acl-1 – Putative 1-acyl-sn-glycerol-3-phosphate acyltransferase acl-1 in Caenorhabditis elegans

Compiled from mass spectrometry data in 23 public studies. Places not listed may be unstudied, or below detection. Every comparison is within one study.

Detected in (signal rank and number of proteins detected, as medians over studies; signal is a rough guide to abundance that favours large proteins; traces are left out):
intestine  no. 680 of 2100 (1 study)
whole animal  no. 1600 of 5500 (2 studies)
whole body  no. 1700 of 5200 (6 studies, 580 to 3100)
whole organism  no. 1600 of 4100 (6 studies, 1400 to 3300)
adult worm  no. 1200 of 2100 (1 study)
L4 larva  no. 2500 of 6000 (1 study)
gravid adult  no. 2100 of 3400 (1 study)
young adult  no. 2900 of 4900 (3 studies, 690 to 3400)

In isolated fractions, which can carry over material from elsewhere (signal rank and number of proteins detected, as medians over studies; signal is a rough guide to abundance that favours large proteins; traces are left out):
L4 larva, mitochondria  no. 780 of 5900 (1 study)

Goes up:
adult day 5 vs adult day 1 [single whole adult Caenorhabditis elegans worms]: 1.5-fold (n=11)

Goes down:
adult day 10 vs adult day 5 [single whole adult Caenorhabditis elegans worms]: 2.3-fold (n=10)
day 6 vs day 0, wild type [insoluble protein aggregates from Caenorhabditis elegans]: 1.6-fold (n=3)
day 5 vs day 1 of adulthood, wild type [whole adult C. elegans worms]: 1.7-fold (n=4)
daf-2(e1370) vs wild type, both at day 15 of adulthood [whole adult C. elegans worms]: 3-fold (n=4)
adult day 12 vs adult day 2, both control RNAi [whole adult Caenorhabditis elegans worms fed E. coli HT115]: 2.4-fold (n=5)

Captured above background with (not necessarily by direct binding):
Sip1 pull-down vs pre-immune serum control, at 20 °C [antiserum co-immunoprecipitations from lysate of mixed-stage Caenorhabditis elegans worms]: quantified only in Sip1 20 °C (n=3)
TurboID::NPP-14 pull-down vs TurboID::PIE-1 3'UTR control [TurboID proximity-labelling pull-downs from adult Caenorhabditis elegans]: 5-fold (n=3)

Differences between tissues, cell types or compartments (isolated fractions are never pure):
gonad vs intestine, tissue pooled from five worms [Caenorhabditis elegans]: 67-fold lower (n=4)